## Translation initiation factor IF-2 (infB) in Clostridioides difficile [Q18BH4]

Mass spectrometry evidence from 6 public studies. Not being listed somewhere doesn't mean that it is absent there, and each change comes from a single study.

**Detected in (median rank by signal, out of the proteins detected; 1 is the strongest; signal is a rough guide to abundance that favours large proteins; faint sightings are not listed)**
spores	no. 55 of 1100 (1 study)
cultured cells (Clostridioides difficile with Agathobacter rectalis)	no. 200 of 1700 (1 study)
cultured cells	no. 200 of 1600 (3 studies, 140 to 230)

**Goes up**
spores vs vegetative cells — spores of Clostridioides difficile 630 vs vegetative cells of Clostridioides difficile 630 grown in culture — 2x (n=3)

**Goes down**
co-culture with Bifidobacterium longum (separated by transwell membrane, 10 h) vs monoculture — Clostridioides difficile ATCC 9689 cells grown in RCM medium in a transwell bottom chamber — 1.7x (n=4)